# DNASE1 (Deoxyribonuclease-1), Homo sapiens

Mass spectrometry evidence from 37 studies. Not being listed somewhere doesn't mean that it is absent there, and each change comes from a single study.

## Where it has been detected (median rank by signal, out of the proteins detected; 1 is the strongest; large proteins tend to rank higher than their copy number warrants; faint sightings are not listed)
- urine: rank 64 of 700 (16 studies, middle half 50 to 84)
- feces: rank 250 of 610 (1 study)
- seminal plasma: rank 360 of 780 (1 study)
- municipal wastewater influent (microbial community with Homo sapiens): rank 1400 of 9000 (1 study)
- semen: rank 700 of 1800 (1 study)
- 3D intestinal model: rank 560 of 1100 (1 study)
- choroid plexus organoids: rank 2100 of 6300 (1 study)
- jejunal mucosa: rank 2700 of 6400 (1 study)
- jejunal enterocytes: rank 3500 of 6200 (1 study)
- jejunal enteroids: rank 3900 of 6700 (1 study)
- liver metastasis: rank 4700 of 7000 (1 study)

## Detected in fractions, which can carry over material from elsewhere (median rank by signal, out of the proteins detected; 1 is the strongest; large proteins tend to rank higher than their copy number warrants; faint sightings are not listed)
- wastewater, soluble fraction (Homo sapiens with Sus scrofa with Gallus gallus with Bos taurus with Rattus norvegicus with Mus musculus): rank 60 of 620 (1 study)
- urine, extracellular vesicles: rank 160 of 1700 (5 studies, 100 to 560)
- LS1034 cells, culture medium: rank 530 of 5700 (1 study)
- Caco-2 cells, culture medium: rank 400 of 2200 (1 study)
- colorectal cancer organoids, culture medium: rank 1000 of 3700 (1 study)

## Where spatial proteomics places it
- nucleus: NCI-H727 cells

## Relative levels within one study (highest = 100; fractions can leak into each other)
- NCI-H1437 cells culture medium 100, NCI-H1975 cells culture medium 11

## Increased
- extracellular vesicles isolated from human amniotic fluid; term vs second trimester gestation: 2.2-fold (n=6)
- human induced pluripotent stem cells differentiated into keratinocytes in culture; day 17 of differentiation vs day 0: 3.1-fold (n=5)

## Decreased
- human induced pluripotent stem cells differentiated into keratinocytes in culture; passage 0 vs day 17 of differentiation: 2.1-fold (n=5)
- urine of adult people; CKD stage 3 vs healthy controls: 5.1-fold (n=6)
- urine of adult people; CKD stage 5 vs healthy controls: 160-fold (n=6)
- urine of adult people; CKD stage 5 vs CKD stage 1: 150-fold (n=9)
- urine of people in living kidney transplantation; recipients 4 weeks after transplantation vs donors before transplantation: 1.9-fold (n=23)

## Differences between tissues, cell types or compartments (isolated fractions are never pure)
- conditioned medium of human DiFi colorectal cancer cells; exomeres vs extracellular vesicle pellet, 2D culture: quantified only in Exomere 2D (n=3)
- conditioned medium of human DiFi colorectal cancer cells; supermeres vs extracellular vesicle pellet, 2D culture: quantified only in Supermere 2D (n=3)
- conditioned medium of human DiFi colorectal cancer cells; exomeres vs extracellular vesicle pellet, 3D culture: quantified only in Exomere 3D (n=3)